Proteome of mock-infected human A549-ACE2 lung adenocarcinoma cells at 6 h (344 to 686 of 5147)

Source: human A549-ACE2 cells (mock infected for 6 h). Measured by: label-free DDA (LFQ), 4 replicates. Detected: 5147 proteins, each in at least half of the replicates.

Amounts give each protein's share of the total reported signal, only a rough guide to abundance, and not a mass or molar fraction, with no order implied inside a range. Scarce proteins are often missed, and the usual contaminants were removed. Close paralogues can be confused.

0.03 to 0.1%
ABCE1; ACAT1; ACAT2; ACO2; ACTR3; ADSL; AHSA1; AIFM1; AIMP2; AKR1C2; AMOT.
ANXA6; AP1B1; API5; ARHGDIA; ATAD3A; ATP2A2; BANF1; BOLA2; BUB3; BZW1; CALU.
CAP1; CAPRIN1; CAPZA1; CAPZB; CBR1; CBS; CBX3; CHD4; CHORDC1; CKAP5; CLIC1.
COPA; COPB1; COPB2; COX4I1; COX5A; CSDE1; CSNK2A1/CSNK2A3; CSTB; CTPS1; DARS1; DDB1.
DDT/DDTL; DDX46; DDX6; DHX15; DIS3; DLD; DNAJA2; DNAJC8; DSTN; DUT; ECHS1.
EIF1; EIF2S1; EIF2S2; EIF2S3/EIF2S3B; EIF3D; EIF3E; EIF3G; EIF3I; EIF3K; EIF3L; EIF3M.
EIF4A3; EIF4B; EIF4G2; ELAVL1; ERH; FARSA; FARSB; FEN1; FH; FKBP1A; FUBP1.
G3BP2; GARS1; GLRX3; GOT2; GSPT1/GSPT2; GSR; GTF2I; H3-3A; HADH; HADHA; HADHB.
HDGF; HEATR1; HINT1; HNRNPAB; HNRNPDL; HNRNPH3; HSD17B10; HSP90AB2P; HSPB1; HUWE1; HYOU1.
IDH1; IPO4; KARS1; KIF5B; KTN1; LAP3; LARS1; LRRC59; LSG1; LTA4H; LUC7L2.
MACROH2A1; MAP4; MAPRE1; MARS1; MAT2A; MCM2; MCM5; MKI67; MRPL12; MSN; MTHFD2.
MTPN; MTREX; NAMPT; NAT10; NOLC1; NOP58; NPEPPS; NQO1; NUDC; NUMA1; NUP93.
OAT; PCMT1; PDCD11; PRDX5; PRMT5; PRPF19; PRPS1; PSMA1; PSMA2; PSMA3; PSMA6.
PSMA7; PSMB1; PSMB7; PSMC2; PSMC3; PSMC4; PSMC5; PSMC6; PSMD1; PSMD11; PSMD12.
PSMD13; PSMD7; PYGL; QARS1; RAB11A; RAB1A; RAB7A; RANBP2; RBM39; RCC2; RDX.
RHOA; RPL13A; RPL14; RPL18A; RPL21; RPL24; RPL26; RPL28; RPL29; RPL32; RPL34.
RPL35A; RPN2; RPS15; RPS21; RPS24; RPS28; RSL1D1; RTRAF; RUVBL2; SEPTIN2; SF3A3.
SF3B2; SFN; SKP1; SLC25A3; SMC1A; SMC2; SMC3; SMC4; SNRNP70; SNRPD1; SNRPD3.
SNRPE; SRM; SRP68; SRRT; SRSF2; SRSF3; SSBP1; SSRP1; STRAP; TAF15; TBCA.
TCOF1; TFRC; TMPO; TNPO1; TOP1; TOP2A; TXNDC5; U2AF1; UBA2; UBAP2L; UBE2I.
UBE2L3; UPF1; UQCRC1; UQCRC2; VARS1; WARS1; YBX1.

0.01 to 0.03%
ABCF2; ACTR1A; ADAR; ADH5; ADSS2; ANP32B; ANP32E; ARCN1; ATP5PB.
BCAP31; BCCIP; BCLAF1; BSG; CDC37; CDC42; CDK1; CKAP4; COPG1.
CTTN; DCTN1; DCTPP1; DDOST; DDX18; DHX30; DPYSL2; DSG2; DSP.
EIF4H; EIF5; ERP29; ESD; ETF1; ETFB; FABP5; FKBP3; GLOD4.
GLUD1/GLUD2; GOT1; GTPBP4; HARS1; HCFC1; HMGB3; HSD17B4; IDE; LARP1.
LMNB2; MAP1B; MSH6; MYL12B/MYL9; NAA15; NCAPD2; NOP2; NOP56; NSUN2.
NUDT21; NUDT5; NUTF2; OTUB1; PAFAH1B2; PDCD5; PDHB; PDLIM1; PFKM.
PGM1; PGRMC1; PNN; PNP; PPM1G; PPP2CA; PRMT1; PRRC2C; PSIP1.
PSMC1; PSMD10; PSMD3; PUF60; RAD23B; RBM14; RBM25; RBM4; RBM8A.
RCN1; RNH1; RNPEP; RPA2; RPL30; RRBP1; RRM1; RRP12; SAE1.
SAFB; SARS1; SDHA; SERPINH1; SFXN1; SLC25A6; SMARCA5; SMARCC1; SNRPA.
SNRPA1; SNRPD2; SRP9; SRRM2; SSR4; STOML2; SUMO2; TARDBP; TSN.
TUBB2B; TXNDC17; TXNRD1; USP5; USP7; VPS35; WDR1; XPO5.